== Glucose 1,6-bisphosphate synthase (APZ42_014911) in Daphnia magna ==

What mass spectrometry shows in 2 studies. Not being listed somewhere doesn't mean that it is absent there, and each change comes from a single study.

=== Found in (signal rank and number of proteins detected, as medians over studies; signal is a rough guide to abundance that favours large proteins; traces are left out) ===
- whole organism — rank 1000 of 2300 (1 study)
- gut — rank 1900 of 5000 (1 study)
- whole body — rank 1800 of 4400 (1 study)